# Homo sapiens CENPV Centromere protein V [Q7Z7K6] (entries 1 to 215 of 645)

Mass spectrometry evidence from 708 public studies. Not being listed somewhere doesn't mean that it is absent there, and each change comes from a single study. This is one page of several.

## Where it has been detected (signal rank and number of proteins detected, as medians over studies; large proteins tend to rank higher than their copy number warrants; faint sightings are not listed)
neurons — no. 200 of 5800 (1 study)
double-positive cells — no. 260 of 5800 (1 study)
frontal lobe — no. 260 of 3000 (1 study)
neural progenitor cells — no. 400 of 6500 (4 studies, 260 to 550)
medulloblastoma tumor — no. 480 of 8300 (1 study)
medulloblastoma — no. 550 of 7700 (2 studies, 460 to 640)
iPSC-derived midbrain progenitor cells — no. 580 of 6700 (1 study)
lateral ganglionic eminence — no. 220 of 770 (1 study)
COR-L24 cells — no. 790 of 8500 (1 study)
HEK293T cells (Homo sapiens with Severe acute respiratory syndrome coronavirus 2) — no. 630 of 5200 (1 study)
iPSC-derived neural cells — no. 800 of 8300 (1 study)
telencephalic organoids — no. 690 of 5900 (1 study)
pluripotent stem cell-derived neurons — no. 570 of 4100 (1 study)
induced hepatocytes — no. 690 of 5900 (1 study)
iPSC-derived dopaminergic neurons — no. 860 of 8800 (1 study)
cortical plate — no. 470 of 2600 (1 study)
medial ganglionic eminence — no. 260 of 760 (1 study)
kidney organoids — no. 600 of 3800 (2 studies, 390 to 810)
NBL-S cells — no. 620 of 3900 (1 study)
Merkel cell carcinoma xenograft tumor (Homo sapiens with Mus musculus) — no. 1000 of 11000 (1 study)
dorsal subventricular zone — no. 280 of 770 (1 study)
MAST109 cells — no. 980 of 8700 (1 study)
cortical organoids — no. 730 of 4800 (5 studies, 520 to 1700)
KCNR cells — no. 1000 of 8700 (1 study)
SK-N-BE(2) cells — no. 810 of 5600 (1 study)
cortical neurons — no. 520 of 2200 (1 study)
brain organoids (Homo sapiens with Oropouche virus) — no. 810 of 5200 (1 study)
cerebral organoids — no. 860 of 5700 (8 studies, middle half 500 to 1400)
293T cells (Homo sapiens with Severe acute respiratory syndrome coronavirus 2) — no. 1000 of 7600 (1 study)
iPSC-derived cortical neurons — no. 860 of 5500 (2 studies, 620 to 1100)
ventricular zone — no. 610 of 2600 (1 study)
embryoid bodies — no. 1000 of 7200 (1 study)
teratoma — no. 720 of 3400 (1 study)
brainstem organoids — no. 710 of 3000 (1 study)
diffuse intrinsic pontine glioma cells — no. 660 of 2600 (1 study)
skin tumor — no. 1100 of 6500 (1 study)
vertebra bone marrow — no. 970 of 5400 (1 study)
SK-N-BE(2) cells (Homo sapiens with Human alphaherpesvirus 3) — no. 1000 of 5600 (1 study)
thymus — no. 750 of 3100 (1 study)
striatum — no. 400 of 840 (1 study)
iPSC-derived cardiac cells — no. 1200 of 6800 (1 study)
MOLT-16 cells — no. 810 of 3400 (1 study)
iPSC-derived neuronal cells — no. 1200 of 7600 (1 study)
SK-N-BE(2)-C cells — no. 960 of 4700 (1 study)
PSN1 cells — no. 1300 of 8900 (1 study)
Flp-In 293 cells — no. 1200 of 7700 (1 study)
metastatic pancreatic ductal adenocarcinoma tumor — no. 1200 of 7000 (1 study)
Huh7 cells (Homo sapiens with Zika virus) — no. 620 of 1800 (1 study)
LUHMES cells — no. 1000 of 4700 (2 studies, 830 to 1200)
iPSC-derived cardioids — no. 1000 of 4600 (1 study)
iPSC-derived endothelial cells — no. 1200 of 6700 (1 study)
Huh7 cells (Homo sapiens with Severe acute respiratory syndrome coronavirus 2) — no. 1100 of 5900 (2 studies, 740 to 1500)
QBI-293 cells — no. 1200 of 7000 (1 study)
T-ALL cells — no. 1000 of 4800 (2 studies, 790 to 1300)
HEK293 Flp-In cells — no. 1400 of 8400 (1 study)
induced neurons — no. 1300 of 6700 (4 studies, 790 to 3400)
neural stem cell spheroids — no. 790 of 2600 (1 study)
glioma stem cells — no. 1300 of 7000 (3 studies, 850 to 2000)
iPSC-derived neurons — no. 1300 of 6800 (6 studies, 750 to 3100)
T-REx-293 cells — no. 1300 of 7100 (2 studies, 1300 to 1400)
TT cells — no. 1400 of 8100 (1 study)
retinal pigment epithelium — no. 1300 of 7100 (1 study)
HEK293T cells (Homo sapiens with Human immunodeficiency virus 1) — no. 450 of 800 (1 study)
Hep3B2.1-7 cells — no. 1300 of 6600 (1 study)
C-28/I2 cells — no. 990 of 3800 (1 study)
jejunal enterocytes — no. 1300 of 6200 (1 study)
TIG-3 cells — no. 1300 of 6700 (1 study)
LOUCY cells — no. 980 of 3600 (1 study)
Huh7 cells (Homo sapiens with Dengue virus) — no. 700 of 1800 (1 study)
Mast97 cells — no. 1500 of 8700 (1 study)
OE33 cells — no. 1000 of 3700 (1 study)
Huh7 cells (Homo sapiens with MERS coronavirus) — no. 1400 of 6900 (1 study)
cerebellar cortex — no. 470 of 790 (1 study)
HPB-ALL cells — no. 960 of 3200 (1 study)
astrocytes (Homo sapiens with Human immunodeficiency virus 1 with Severe acute respiratory syndrome coronavirus 2) — no. 1300 of 5600 (1 study)
pelvis bone marrow — no. 1200 of 5500 (1 study)
Jurkat cells — no. 1300 of 6200 (15 studies, middle half 1100 to 2000)
Huh7 cells (Homo sapiens with Poliovirus) — no. 740 of 1800 (1 study)
articular chondrocytes — no. 1500 of 7200 (1 study)
choroid plexus organoids — no. 1400 of 6300 (1 study)
embryonic stem cells — no. 1500 of 7100 (6 studies, 580 to 4800)
dentate gyrus — no. 1200 of 4900 (1 study)
NB1 cells — no. 1600 of 8300 (2 studies, 1600 to 1700)
BT40 cells — no. 1200 of 4600 (1 study)
iPSC-derived podocytes — no. 1000 of 3400 (1 study)
Huh7 cells — no. 1500 of 7000 (12 studies, middle half 1200 to 1900)
NCI-H1975 cells — no. 1600 of 7900 (1 study)
neuroblastoma cells — no. 960 of 2700 (2 studies, 560 to 1300)
NLF cells — no. 1100 of 3600 (1 study)
IMR-32 cells — no. 1000 of 3200 (1 study)
LNCaP-abl cells — no. 810 of 1900 (1 study)
A549 cells (Homo sapiens with Human adenovirus C serotype 5) — no. 1400 of 5600 (1 study)
induced pluripotent stem cells — no. 1600 of 7200 (19 studies, middle half 1200 to 2300)
293T cells — no. 1400 of 5400 (2 studies, 1100 to 1700)
HEK293T cells (Homo sapiens with Human immunodeficiency virus 2) — no. 550 of 820 (1 study)
intestinal organoid monolayers (Homo sapiens with microbial community) — no. 1500 of 6300 (1 study)
CHME3 cells — no. 1200 of 3800 (1 study)
HEK293T cells — no. 1400 of 5500 (37 studies, middle half 1300 to 2800)
astrocytes (Homo sapiens with Severe acute respiratory syndrome coronavirus 2) — no. 1500 of 5600 (1 study)
H9 embryonic stem cells — no. 1300 of 4600 (1 study)
KYSE-270 cells — no. 1800 of 8300 (1 study)
SH-SY5Y cells — no. 1700 of 7500 (13 studies, middle half 1200 to 2400)
VCaP cells — no. 1600 of 6300 (2 studies, 1400 to 1800)
subplate — no. 580 of 830 (1 study)
B-ALL cells — no. 880 of 1800 (1 study)
cerebellum — no. 1300 of 3700 (3 studies, 1200 to 1500)
iPSC-derived cardiomyocytes — no. 1600 of 6200 (5 studies, 1500 to 4300)
PEER cells — no. 1200 of 3400 (1 study)
iPSC-derived myoblasts — no. 1600 of 5700 (1 study)
jejunal mucosa — no. 1700 of 6400 (1 study)
SW620 cells — no. 1500 of 5000 (4 studies, 820 to 1800)
HAP1 cells — no. 1800 of 7000 (12 studies, middle half 1100 to 1900)
22Rv1 cells — no. 1400 of 4200 (6 studies, 1000 to 2300)
P12-ICHIKAWA cells — no. 1200 of 3300 (1 study)
Caco-2 cells — no. 1600 of 5200 (3 studies, 1000 to 1600)
Caco-2 cells (Homo sapiens with Severe acute respiratory syndrome coronavirus 2) — no. 1500 of 5100 (4 studies, 1500 to 3500)
HMC3 cells — no. 2000 of 8100 (2 studies, 1600 to 2300)
lentoid bodies — no. 2000 of 8700 (1 study)
AsPC-1 cells — no. 1400 of 4000 (3 studies, 1400 to 3200)
BE(2)-C cells — no. 1600 of 5400 (2 studies, 1200 to 2100)
gastric cancer cell lines — no. 1900 of 7500 (1 study)
1411H cells — no. 1000 of 2100 (1 study)
HLE-B3 cells — no. 1500 of 4600 (1 study)
KM12 cells — no. 1700 of 5500 (2 studies, 1600 to 1700)
HEK293 cells — no. 1800 of 6500 (40 studies, middle half 1200 to 2300)
SK-N-SH cells (Homo sapiens with Severe acute respiratory syndrome coronavirus 2) — no. 1600 of 4600 (1 study)
HepG2 cells — no. 1800 of 6400 (18 studies, middle half 1300 to 2300)
RD cells (Homo sapiens with Enterovirus A71) — no. 1200 of 2600 (1 study)
MO3.13 cells — no. 1000 of 2000 (3 studies, 900 to 1600)
HepAD38 cells — no. 1600 of 4400 (1 study)
NB4 cells — no. 1600 of 4900 (2 studies, 1100 to 2200)
retina — no. 1500 of 4100 (2 studies, 920 to 2100)
astrocytes — no. 1800 of 5600 (1 study)
SUP-T1 cells — no. 1200 of 2700 (2 studies, 880 to 1600)
THP-1 cells (Homo sapiens with Semliki Forest virus) — no. 1700 of 4900 (1 study)
testis — no. 1500 of 3900 (2 studies, 1400 to 1600)
LS180 cells — no. 2500 of 11000 (1 study)
GP2d cells — no. 1900 of 6200 (1 study)
A549 cells (Homo sapiens with Influenza B virus) — no. 1800 of 5300 (1 study)
DKFZ-BT66 cells — no. 1800 of 5700 (1 study)
ovary — no. 1500 of 3600 (2 studies, 1100 to 1800)
SU-DIPGXIII cells — no. 1200 of 2600 (1 study)
CCRF-CEM cells — no. 1500 of 3600 (1 study)
MOLT-4 cells — no. 1900 of 6100 (1 study)
ChiPS4 cells — no. 1500 of 3900 (1 study)
adrenal gland — no. 1900 of 6300 (3 studies, 1200 to 3500)
KARPAS-45 cells — no. 1400 of 3400 (1 study)
RH36 cells — no. 1600 of 4300 (1 study)
CD34+ hematopoietic stem/progenitor cells — no. 2100 of 7000 (1 study)
craniopharyngioma — no. 1500 of 3600 (1 study)
Huh7 xenograft tumor (Homo sapiens with Mus musculus) — no. 1700 of 4400 (1 study)
PANC-1 cells — no. 2100 of 7200 (4 studies, 1400 to 4500)
iPSC-derived neural stem cells (Homo sapiens with Dengue virus) — no. 980 of 1500 (1 study)
iPSC-derived neural stem cells (Homo sapiens with Zika virus) — no. 990 of 1500 (1 study)
colorectal cancer organoids — no. 2000 of 6200 (3 studies, 2000 to 2500)
iPSC-derived neural stem cells — no. 1000 of 1500 (1 study)
SU.86.86 cells — no. 2300 of 7900 (1 study)
pancreas — no. 2000 of 6200 (3 studies, 1000 to 4100)
Huh-7 Lunet cells — no. 1400 of 2700 (1 study)
DLD-1 cells — no. 2500 of 8900 (3 studies, 2200 to 5300)
cancer cell lines — no. 2200 of 6900 (2 studies, 1700 to 2700)
jejunal enteroids — no. 2200 of 6700 (1 study)
iPSC-derived cardiomyocyte differentiation culture — no. 1700 of 4400 (1 study)
D283 Med cells — no. 2600 of 9600 (1 study)
QH cells — no. 1600 of 3500 (1 study)
DKFZ-BT40 cells — no. 2000 of 5600 (1 study)
MKN cells — no. 1300 of 2200 (1 study)
MEG-01 cells — no. 2300 of 7300 (2 studies, 2100 to 2500)
iPSC-derived astrocytes (Homo sapiens with JC polyomavirus) — no. 2300 of 7600 (1 study)
SW480 cells — no. 2300 of 7200 (6 studies, 850 to 3100)
colon cancer cells — no. 2100 of 6100 (1 study)
skull bone marrow — no. 1800 of 4300 (1 study)
BEAS-2B cells — no. 1400 of 2500 (1 study)
EBC-1 cells — no. 2300 of 7100 (1 study)
RKO cells — no. 2200 of 6100 (6 studies, 2000 to 3600)
HD-MB03 cells — no. 1800 of 4300 (2 studies, 1400 to 2200)
AMO-1 cells — no. 1700 of 3900 (2 studies, 920 to 2600)
OV231 cells — no. 2400 of 7200 (1 study)
cardiac organoids — no. 2000 of 5200 (2 studies, 2000 to 2100)
fibroblasts (Homo sapiens with Human betaherpesvirus 5) — no. 2300 of 6900 (1 study)
pheochromocytoma cells — no. 1700 of 3600 (1 study)
skeletal muscle fibers — no. 1400 of 2400 (2 studies, 900 to 1800)
hESC-derived organoids — no. 2400 of 7200 (1 study)
naive T cells — no. 2100 of 5400 (1 study)
pancreatic tumor — no. 2600 of 8200 (2 studies, 2100 to 3100)
A673 cells — no. 2300 of 6300 (1 study)
SW480 and SW620 cells — no. 1800 of 3700 (1 study)
dermal fibroblasts — no. 2300 of 6200 (2 studies, 1700 to 2800)
microglia — no. 2500 of 7200 (1 study)
MOLM-13 cells — no. 2200 of 5800 (3 studies, 2200 to 2300)
A2780 cells — no. 2500 of 7300 (3 studies, 2000 to 3000)
A549-hACE2 cells (Homo sapiens with Severe acute respiratory syndrome coronavirus 2) — no. 2400 of 6700 (1 study)
kidney — no. 1600 of 3000 (1 study)
breast — no. 2300 of 5900 (1 study)
enteroids — no. 2400 of 6300 (1 study)
Flp-In T-REx 293 cells — no. 2700 of 8300 (1 study)
A549-hACE2 cells — no. 2500 of 6700 (1 study)
IMR-90 cells — no. 2600 of 7500 (1 study)
A549 cells (Homo sapiens with Influenza A virus) — no. 2600 of 7100 (4 studies, 2200 to 2800)
KBM-7 cells — no. 2600 of 7500 (1 study)
C3A cells — no. 1800 of 3400 (1 study)
adrenal medulla — no. 1500 of 2400 (1 study)
A549 cells (Homo sapiens with Severe acute respiratory syndrome coronavirus 2) — no. 2100 of 4500 (3 studies, 1700 to 2600)
skeletal muscle — no. 1800 of 3600 (6 studies, 1300 to 2600)
DAOY cells — no. 2600 of 7000 (1 study)
prostate cancer cells — no. 2800 of 8400 (2 studies, 2600 to 3000)
AC16 cells (Homo sapiens with Severe acute respiratory syndrome coronavirus 2) — no. 2000 of 4400 (1 study)
VL-17A cells — no. 2400 of 6100 (1 study)
RD cells — no. 2700 of 7700 (2 studies, 1900 to 3600)
stem cell-derived islets — no. 2100 of 4700 (1 study)
LM3 cells — no. 2200 of 5300 (1 study)
hepatocytes — no. 2000 of 4100 (7 studies, 1700 to 2300)
iPS cells — no. 1900 of 3800 (4 studies, 1500 to 2500)
RS4;11 cells — no. 2400 of 5800 (1 study)
SUIT-2 cells — no. 1600 of 2500 (1 study)